**top-2 DNA topoisomerase 2 top-2 in Caenorhabditis elegans**

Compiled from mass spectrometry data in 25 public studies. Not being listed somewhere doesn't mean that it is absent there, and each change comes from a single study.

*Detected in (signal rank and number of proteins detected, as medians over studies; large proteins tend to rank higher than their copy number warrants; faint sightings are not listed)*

gonad  rank 300 of 2500 (1 study)
young adult  rank 450 of 5200 (2 studies, 170 to 740)
whole animal  rank 470 of 4700 (4 studies, 340 to 730)
whole organism  rank 840 of 4100 (6 studies, 540 to 1500)
whole body  rank 1200 of 5100 (6 studies, 990 to 2300)
L4 larva  rank 1500 of 6000 (1 study)
whole worm  rank 830 of 1400 (1 study)
gravid adult  rank 1500 of 3400 (1 study)
larva  rank 1600 of 3300 (1 study)
adult worm  rank 1400 of 2100 (1 study)
dauer larva  rank 1800 of 3100 (1 study)

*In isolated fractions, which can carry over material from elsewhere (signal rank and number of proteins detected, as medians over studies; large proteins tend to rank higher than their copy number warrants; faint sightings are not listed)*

whole animal, insoluble fraction  rank 400 of 3900 (1 study)
whole animal, polysomes  rank 390 of 2900 (1 study)
whole-animal lysate, insoluble fraction  rank 520 of 2700 (1 study)
L4 larva, mitochondria  rank 1200 of 5900 (1 study)
whole-animal lysate, soluble fraction  rank 1100 of 4000 (1 study)

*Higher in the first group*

single whole adult Caenorhabditis elegans worms | adult day 10 vs adult day 5 | 1.8x (n=10)
insoluble protein aggregates from Caenorhabditis elegans | day 6 vs day 0, wild type | 3.5x (n=3)
whole Caenorhabditis elegans worms | ufd-3 mutant vs wild type | 1.8x (n=3)
insoluble fraction of lysate from non-synchronized hsp-17 deletion Caenorhabditis elegans heated at 37 °C | added Hsp16.2 vs no added chaperone | 1.5x (n=4)
whole adult C. elegans worms | day 15 vs day 1 of adulthood, wild type | 1.6x (n=4)

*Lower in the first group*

polysome fraction of Caenorhabditis elegans | GCN1 mutant vs wild type, young | 1.6x (n=3)
soluble fraction of lysate from non-synchronized hsp-17 deletion Caenorhabditis elegans heated at 37 °C | added Hsp17 vs no added chaperone | 1.9x (n=4)
soluble fraction of lysate from non-synchronized hsp-17 deletion Caenorhabditis elegans heated at 37 °C | added Sip1 vs no added chaperone | 1.5x (n=4)
whole adult C. elegans worms | daf-2(e1370) vs wild type, both at day 15 of adulthood | 2.3x (n=4)

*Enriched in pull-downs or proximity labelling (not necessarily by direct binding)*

GFP-Trap pull-downs from Caenorhabditis elegans | GCN-1 pull-down vs N2 control | 8.8x (n=3)
GFP-Trap pull-downs from mitochondrial fractions of Caenorhabditis elegans day 1 adults | mitoUFD pull-down vs mitoGFP control pull-down | quantified only in mitoUFD bait (n=4)

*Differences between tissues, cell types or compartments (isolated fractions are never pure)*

Caenorhabditis elegans | gonad vs intestine, single-worm tissue | 38x higher (n=6)
Caenorhabditis elegans | gonad vs intestine, tissue pooled from five worms | 5.8x higher (n=4)